# RAF24, RAF-like serine/threonine-protein kinase 24, Arabidopsis thaliana

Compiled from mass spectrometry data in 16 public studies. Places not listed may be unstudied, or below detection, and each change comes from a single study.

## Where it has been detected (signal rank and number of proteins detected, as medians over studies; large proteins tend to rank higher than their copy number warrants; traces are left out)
cell suspension culture	rank 1200 of 4800 (1 study)
seedling	rank 2700 of 6000 (4 studies, 820 to 4200)
leaf epidermis	rank 2200 of 3700 (1 study)
whole plant	rank 3100 of 6300 (3 studies, 2000 to 4000)
leaf	rank 2700 of 4300 (1 study)
root	rank 3600 of 7100 (4 studies, 2800 to 4200)

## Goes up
nitrogen starvation vs control with nitrogen, in Arabidopsis thaliana Col-0 plants: 2.5× (n=4)
carbon starvation vs control with carbon, in atg5 knockout, in Arabidopsis thaliana plants: 1.7× (n=4)
nitrogen starvation vs control with nitrogen, in atg5 knockout, in Arabidopsis thaliana plants: 1.6× (n=4)
nitrogen starvation vs control with nitrogen, in atg7 knockout, in Arabidopsis thaliana plants: 1.8× (n=4)
nitrogen starvation vs control with nitrogen, in atg8 nine-gene mutant, in Arabidopsis thaliana plants: 1.9× (n=4)

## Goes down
48 h white light vs 0 h (etiolated), in whole seedlings of Arabidopsis thaliana Col-0 grown 3 days in the dark: 2.9× (n=3)
72 h white light vs 0 h (etiolated), in whole seedlings of Arabidopsis thaliana Col-0 grown 3 days in the dark: 1.6× (n=3)
96 h white light vs 0 h (etiolated), in whole seedlings of Arabidopsis thaliana Col-0 grown 3 days in the dark: 1.6× (n=3)
light-grown vs dark-grown, in Arabidopsis thaliana cell suspension cultures: 1.6× (n=4)
carbon starvation vs control with carbon, in atg8 nine-gene mutant, in Arabidopsis thaliana plants: 1.6× (n=4)

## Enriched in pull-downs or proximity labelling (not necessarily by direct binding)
MKK1-TurboID pull-down vs TurboID alone, in streptavidin-enriched biotinylated proteins from aerial parts of estradiol-induced transgenic Arabidopsis thaliana plants: 8.5× (n=3)

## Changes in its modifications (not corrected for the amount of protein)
S163 and/or S166 and/or S167 phosphorylation (O64768): phosphate vs phosphate-starved, in Arabidopsis thaliana suspension cell cultures: 5.6× higher (n=4)